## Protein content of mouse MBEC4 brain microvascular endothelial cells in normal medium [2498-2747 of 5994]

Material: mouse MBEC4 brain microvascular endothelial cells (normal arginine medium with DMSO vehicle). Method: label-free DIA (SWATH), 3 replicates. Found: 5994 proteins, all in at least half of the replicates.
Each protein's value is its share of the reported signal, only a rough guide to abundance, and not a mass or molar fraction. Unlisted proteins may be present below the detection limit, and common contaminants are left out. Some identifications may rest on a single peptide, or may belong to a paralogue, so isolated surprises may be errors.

| gene name | name | amount (ppm) |
| --- | --- | --- |
| Ap3m1 | AP-3 complex subunit mu-1 | 55 |
| Arhgap10 | Rho GTPase-activating protein 10 | 55 |
| Ubl5 | Ubiquitin-like protein 5 | 55 |
| Nisch | Nischarin | 55 |
| Cpt1a | Carnitine O-palmitoyltransferase 1, liver isoform | 55 |
| Cdk5 | Cyclin-dependent kinase 5 | 55 |
| Hccs | Holocytochrome c-type synthase | 55 |
| Tjap1 | Tight junction-associated protein 1 | 55 |
| Nop14 | Nucleolar protein 14 | 55 |
| Golga5 | Golgin subfamily A member 5 | 55 |
| Camk2g | Calcium/calmodulin-dependent protein kinase type II subunit gamma | 55 |
| Bcl2l13 | Bcl-2-like protein 13 | 55 |
| Rpl7l1 | Large ribosomal subunit protein uL30-like 1 | 55 |
| Tmem119 | Transmembrane protein 119 | 55 |
| Sh3pxd2b | SH3 and PX domain-containing protein 2B | 55 |
| Myo9b | Unconventional myosin-IXb | 55 |
| Akt1s1 | Proline-rich AKT1 substrate 1 | 55 |
| Cluh | Clustered mitochondria protein homolog | 55 |
| Vps26b | Vacuolar protein sorting-associated protein 26B | 55 |
| Gnaq | Guanine nucleotide-binding protein G(q) subunit alpha | 54 |
| Snx15 | Sorting nexin-15 | 54 |
| Sypl1 | Synaptophysin-like protein 1 | 54 |
| Nop9 | Nucleolar protein 9 | 54 |
| Elp2 | Elongator complex protein 2 | 54 |
| Ccdc43 | Coiled-coil domain-containing protein 43 | 54 |
| Ube2g2 | Ubiquitin-conjugating enzyme E2 G2 | 54 |
| Cryz | Quinone oxidoreductase | 54 |
| Prpsap2 | Phosphoribosyl pyrophosphate synthase-associated protein 2 | 54 |
| Rpap3 | RNA polymerase II-associated protein 3 | 54 |
| Mrpl1 | Large ribosomal subunit protein uL1m | 54 |
| Acsl1 | Long-chain-fatty-acid--CoA ligase 1 | 54 |
| Gak | Cyclin-G-associated kinase | 54 |
| Yme1l1 | ATP-dependent zinc metalloprotease YME1L1 | 54 |
| Clpx | ATP-dependent clpX-like chaperone, mitochondrial | 54 |
| Ctbp2 | C-terminal-binding protein 2 | 54 |
| Eif4ebp1 | Eukaryotic translation initiation factor 4E-binding protein 1 | 54 |
| Scrib | Protein scribble homolog | 54 |
| Mrps31 | Small ribosomal subunit protein mS31 | 54 |
| Camk1 | Calcium/calmodulin-dependent protein kinase type 1 | 54 |
| Flot1 | Flotillin-1 | 54 |
| Ptp4a1 | Protein tyrosine phosphatase type IVA 1 | 54 |
| Gpd1l | Glycerol-3-phosphate dehydrogenase 1-like protein | 54 |
| Tmem160 | Transmembrane protein 160 | 54 |
| Exosc7 | Exosome complex exonuclease RRP42 | 54 |
| Scyl1 | N-terminal kinase-like protein | 54 |
| Mrpl24 | Large ribosomal subunit protein uL24m | 54 |
| Mavs | Mitochondrial antiviral-signaling protein | 54 |
| Wdr82 | WD repeat-containing protein 82 | 54 |
| Psmd10 | 26S proteasome non-ATPase regulatory subunit 10 | 54 |
| Asl | Argininosuccinate lyase | 54 |
| Lancl1 | Glutathione S-transferase LANCL1 | 54 |
| Psme4 | Proteasome activator complex subunit 4 | 53 |
| Setd1a | Histone-lysine N-methyltransferase SETD1A | 53 |
| Hdhd2 | Haloacid dehalogenase-like hydrolase domain-containing protein 2 | 53 |
| Exoc7 | Exocyst complex component 7 | 53 |
| Lypla2 | Acyl-protein thioesterase 2 | 53 |
| Glrx | Glutaredoxin-1 | 53 |
| Rps19bp1 | Active regulator of SIRT1 | 53 |
| Arih2 | E3 ubiquitin-protein ligase ARIH2 | 53 |
| Pon3 | Serum paraoxonase/lactonase 3 | 53 |
| Ranbp10 | Ran-binding protein 10 | 53 |
| Mrpl17 | Large ribosomal subunit protein bL17m | 53 |
| Srpk2 | SRSF protein kinase 2 | 53 |
| Ripk1 | Receptor-interacting serine/threonine-protein kinase 1 | 53 |
| Coasy | Bifunctional coenzyme A synthase | 53 |
| Dcun1d5/Dcun1d4 | DCN1-like protein 5 | 53 |
| Tubgcp3 | Gamma-tubulin complex component 3 | 53 |
| Gatad2b | Transcriptional repressor p66-beta | 53 |
| Utp14a | U3 small nucleolar RNA-associated protein 14 homolog A | 53 |
| Cox15 | Heme A synthase COX15 | 53 |
| Prune2 | Protein prune homolog 2 | 53 |
| Cip2a | Protein CIP2A | 53 |
| Prp4k | Serine/threonine-protein kinase PRP4 homolog | 53 |
| Fbxo30 | F-box only protein 30 | 53 |
| Aldh7a1 | Alpha-aminoadipic semialdehyde dehydrogenase | 53 |
| Slc4a1ap | Solute carrier family 4 (anion exchanger), member 1, adaptor protein | 53 |
| Vmp1 | Vacuole membrane protein 1 | 53 |
| Tyms | Thymidylate synthase | 53 |
| Coa3 | Cytochrome c oxidase assembly factor 3 homolog, mitochondrial | 53 |
| Pfkp | ATP-dependent 6-phosphofructokinase, platelet type | 53 |
| Tjp2 | Tight junction protein 2 | 52 |
| Dhx36 | ATP-dependent DNA/RNA helicase DHX36 | 52 |
| Rbm26 | RNA-binding protein 26 | 52 |
| Med19 | Mediator of RNA polymerase II transcription subunit 19 | 52 |
| Gabarap/Gabarapl1/Gabarapl2 | Gamma-aminobutyric acid receptor-associated protein | 52 |
| Vcpip1 | Deubiquitinating protein VCPIP1 | 52 |
| Arfgap3 | ADP-ribosylation factor GTPase-activating protein 3 | 52 |
| Mccc1 | Methylcrotonoyl-CoA carboxylase subunit alpha, mitochondrial | 52 |
| Mfsd10 | Major facilitator superfamily domain-containing protein 10 | 52 |
| Alg5 | Dolichyl-phosphate beta-glucosyltransferase | 52 |
| Kntc1 | Kinetochore-associated protein 1 | 52 |
| Wdr76 | WD repeat-containing protein 76 | 52 |
| Naxd | ATP-dependent (S)-NAD(P)H-hydrate dehydratase | 52 |
| Osbpl11 | Oxysterol-binding protein-related protein 11 | 52 |
| Appl1 | DCC-interacting protein 13-alpha | 52 |
| Kdsr | 3-ketodihydrosphingosine reductase | 52 |
| Rbfox2 | RNA binding protein fox-1 homolog 2 | 52 |
| Nagk | N-acetyl-D-glucosamine kinase | 52 |
| Map6 | Microtubule-associated protein 6 | 52 |
| Sh3glb2 | Endophilin-B2 | 52 |
| Rbms1 | RNA-binding motif, single-stranded-interacting protein 1 | 52 |
| Phc2 | Polyhomeotic-like protein 2 | 52 |
| Med14 | Mediator of RNA polymerase II transcription subunit 14 | 52 |
| Itsn2 | Intersectin-2 | 52 |
| Cryzl1 | Quinone oxidoreductase-like protein 1 | 52 |
| Prune1 | Exopolyphosphatase PRUNE1 | 52 |
| Nenf | Neudesin | 52 |
| Trappc5 | Trafficking protein particle complex subunit 5 | 52 |
| Kcmf1 | E3 ubiquitin-protein ligase KCMF1 | 52 |
| Poldip2 | Polymerase delta-interacting protein 2 | 52 |
| Parp3 | Protein mono-ADP-ribosyltransferase PARP3 | 51 |
| Scamp4 | Secretory carrier-associated membrane protein 4 | 51 |
| Q6PIU9 | Uncharacterized protein FLJ45252 homolog | 51 |
| Pkn1 | Serine/threonine-protein kinase N1 | 51 |
| Nop16 | Nucleolar protein 16 | 51 |
| Mdp1 | Magnesium-dependent phosphatase 1 | 51 |
| Scaf11 | SR-related CTD-associated factor 11 | 51 |
| Lyrm4 | LYR motif-containing protein 4 | 51 |
| Tsr2 | Pre-rRNA-processing protein TSR2 homolog | 51 |
| H2-T23 | H-2 class I histocompatibility antigen, D-37 alpha chain | 51 |
| Wdr7 | WD repeat-containing protein 7 | 51 |
| Mrps6 | Small ribosomal subunit protein bS6m | 51 |
| Pdcd4 | Programmed cell death protein 4 | 51 |
| Exosc1 | Exosome complex component CSL4 | 51 |
| Rab23 | Ras-related protein Rab-23 | 51 |
| Ccdc124 | Coiled-coil domain-containing protein 124 | 51 |
| Vps18 | Vacuolar protein sorting-associated protein 18 homolog | 51 |
| Bcat2 | Branched-chain-amino-acid aminotransferase, mitochondrial | 51 |
| Mrpl10 | Large ribosomal subunit protein uL10m | 51 |
| Mrpl40 | Large ribosomal subunit protein mL40 | 51 |
| Ubxn4 | UBX domain-containing protein 4 | 51 |
| Mrpl53 | Large ribosomal subunit protein mL53 | 51 |
| Ciao2b | Cytosolic iron-sulfur assembly component 2B | 51 |
| Rnf126 | E3 ubiquitin-protein ligase RNF126 | 51 |
| Mrps17 | Small ribosomal subunit protein uS17m | 50 |
| Ccnt1 | Cyclin-T1 | 50 |
| Srpk1 | SRSF protein kinase 1 | 50 |
| Ralb | Ras-related protein Ral-B | 50 |
| Irs2 | Insulin receptor substrate 2 | 50 |
| Scd2 | Stearoyl-CoA desaturase 2 | 50 |
| Anln | Anillin | 50 |
| Wdr46 | WD repeat-containing protein 46 | 50 |
| Dcun1d1 | DCN1-like protein 1 | 50 |
| Tsnax | Translin-associated protein X | 50 |
| Nol9 | Polynucleotide 5'-hydroxyl-kinase NOL9 | 50 |
| Cirbp | Cold-inducible RNA-binding protein | 50 |
| Opa1 | Dynamin-like GTPase OPA1, mitochondrial | 50 |
| Gstt1 | Glutathione S-transferase theta-1 | 50 |
| Abcd3 | ATP-binding cassette sub-family D member 3 | 50 |
| Smc5 | Structural maintenance of chromosomes protein 5 | 50 |
| Irf3 | Interferon regulatory factor 3 | 50 |
| Suox | Sulfite oxidase, mitochondrial | 50 |
| Ttc7a | Tetratricopeptide repeat protein 7A | 50 |
| H2-Q4 | Histocompatibility 2, Q region locus 4 | 50 |
| Arhgap5 | Rho GTPase-activating protein 5 | 50 |
| Tor1aip2 | Torsin-1A-interacting protein 2 | 50 |
| Hectd3 | E3 ubiquitin-protein ligase HECTD3 | 50 |
| Cox14 | Cytochrome c oxidase assembly protein COX14 | 50 |
| Pwp1 | Periodic tryptophan protein 1 homolog | 50 |
| Pdzd8 | PDZ domain-containing protein 8 | 50 |
| Spryd4 | SPRY domain-containing protein 4 | 50 |
| Rabggtb | Geranylgeranyl transferase type-2 subunit beta | 50 |
| Mov10 | Putative helicase MOV-10 | 50 |
| Srp19 | Signal recognition particle 19 kDa protein | 50 |
| Iscu | Iron-sulfur cluster assembly enzyme ISCU | 50 |
| Nup107 | Nuclear pore complex protein Nup107 | 50 |
| Stt3b | Dolichyl-diphosphooligosaccharide--protein glycosyltransferase subunit STT3B | 50 |
| Dap3 | Small ribosomal subunit protein mS29 | 50 |
| Mrps30 | Large ribosomal subunit protein mL65 | 49 |
| Dnajb6/Dnajb2 | DnaJ homolog subfamily B member 6 | 49 |
| Aurka | Aurora kinase A | 49 |
| Mfap1b/Mfap1a | Microfibrillar-associated protein 1B | 49 |
| Pcmtd1 | Protein-L-isoaspartate O-methyltransferase domain-containing protein 1 | 49 |
| Coa7 | Cytochrome c oxidase assembly factor 7 | 49 |
| Bod1l | Biorientation of chromosomes in cell division protein 1-like 1 | 49 |
| Mon2 | Protein MON2 homolog | 49 |
| Ppa2 | Inorganic pyrophosphatase 2, mitochondrial | 49 |
| Slbp | Histone RNA hairpin-binding protein | 49 |
| Cab39l | Calcium-binding protein 39-like | 49 |
| Actr10 | Actin-related protein 10 | 49 |
| Seh1l | Nucleoporin SEH1 | 49 |
| Tigar | Fructose-2,6-bisphosphatase TIGAR | 49 |
| Fhip2a | FHF complex subunit HOOK interacting protein 2A | 49 |
| Nrbp1 | Nuclear receptor-binding protein | 49 |
| Arpc1a | Actin-related protein 2/3 complex subunit 1A | 49 |
| Cmss1 | Protein CMSS1 | 49 |
| Adam9 | Disintegrin and metalloproteinase domain-containing protein 9 | 49 |
| Pbrm1 | Protein polybromo-1 | 49 |
| Jam3 | Junctional adhesion molecule C | 49 |
| Tbl1xr1/Tbl1x | F-box-like/WD repeat-containing protein TBL1XR1 | 49 |
| Fads3 | Fatty acid desaturase 3 | 49 |
| Ttc9c | Tetratricopeptide repeat protein 9C | 49 |
| Tbce | Tubulin-specific chaperone E | 49 |
| Racgap1 | Rac GTPase-activating protein 1 | 49 |
| Znf622 | Cytoplasmic 60S subunit biogenesis factor ZNF622 | 49 |
| Fech | Ferrochelatase, mitochondrial | 49 |
| Rab39b | Ras-related protein Rab-39B | 49 |
| Gigyf2 | GRB10-interacting GYF protein 2 | 49 |
| Pdpk1 | 3-phosphoinositide-dependent protein kinase 1 | 49 |
| Rbpj | Recombining binding protein suppressor of hairless | 49 |
| Riok1 | Serine/threonine-protein kinase RIO1 | 49 |
| Mien1 | Migration and invasion enhancer 1 | 49 |
| RO60 | RNA-binding protein Ro60 | 49 |
| Agk | Acylglycerol kinase, mitochondrial | 49 |
| Vps52 | Vacuolar protein sorting-associated protein 52 homolog | 49 |
| Kdm2a | Lysine-specific demethylase 2A | 49 |
| Ccdc6 | Coiled-coil domain-containing protein 6 | 49 |
| Cobll1 | Cordon-bleu protein-like 1 | 48 |
| Rab3a | Ras-related protein Rab-3A | 48 |
| Arhgap17 | Rho GTPase-activating protein 17 | 48 |
| Czib | CXXC motif containing zinc binding protein | 48 |
| Sik3 | Serine/threonine-protein kinase SIK3 | 48 |
| Nfs1 | Cysteine desulfurase | 48 |
| Slc35b2 | Adenosine 3'-phospho 5'-phosphosulfate transporter 1 | 48 |
| Hjurp | Holliday junction recognition protein | 48 |
| Lig3 | DNA ligase 3 | 48 |
| Thoc3 | THO complex subunit 3 | 48 |
| Eif2b2 | Translation initiation factor eIF2B subunit beta | 48 |
| Sipa1 | Signal-induced proliferation-associated protein 1 | 48 |
| Faf1 | FAS-associated factor 1 | 48 |
| Smndc1 | Survival of motor neuron-related-splicing factor 30 | 48 |
| Sltm | SAFB-like transcription modulator | 48 |
| Emc4 | ER membrane protein complex subunit 4 | 48 |
| Afg2a | ATPase family gene 2 protein homolog A | 48 |
| Smarca2/Smarca4 | SWI/SNF-related matrix-associated actin-dependent regulator of chromatin subfamily A member 2 | 48 |
| Champ1 | Chromosome alignment-maintaining phosphoprotein 1 | 48 |
| Ahcyl2 | Putative adenosylhomocysteinase 3 | 48 |
| Nfyc | Nuclear transcription factor Y subunit gamma | 48 |
| Ppip5k1/Ppip5k2 | Inositol hexakisphosphate and diphosphoinositol-pentakisphosphate kinase 1 | 48 |
| Hsdl2 | Hydroxysteroid dehydrogenase-like protein 2 | 48 |
| Cystm1 | Cysteine-rich and transmembrane domain-containing protein 1 | 48 |
| Fam136a | Protein FAM136A | 48 |
| Erg28 | Ergosterol biosynthetic protein 28 homolog | 48 |
| Agpat1 | 1-acyl-sn-glycerol-3-phosphate acyltransferase alpha | 48 |
| Lamc1 | Laminin subunit gamma-1 | 48 |
| Ubr2 | E3 ubiquitin-protein ligase UBR2 | 48 |
| Eppk1 | Epiplakin | 48 |
| Gng10 | Guanine nucleotide-binding protein G(I)/G(S)/G(O) subunit gamma-10 | 48 |
| Gpkow | G-patch domain and KOW motifs-containing protein | 48 |
| Prkci | Protein kinase C iota type | 48 |
| Bckdhb | 2-oxoisovalerate dehydrogenase subunit beta, mitochondrial | 48 |
| Txlna | Alpha-taxilin | 48 |
| Cstf1 | Cleavage stimulation factor subunit 1 | 48 |
| Vps35l | VPS35 endosomal protein-sorting factor-like | 47 |
| Xab2 | Pre-mRNA-splicing factor SYF1 | 47 |
| Spcs2 | Signal peptidase complex subunit 2 | 47 |
| Dnajc5 | DnaJ homolog subfamily C member 5 | 47 |
| Stxbp2 | Syntaxin-binding protein 2 | 47 |
| Aldh3a2 | Aldehyde dehydrogenase family 3 member A2 | 47 |
| Timeless | Protein timeless homolog | 47 |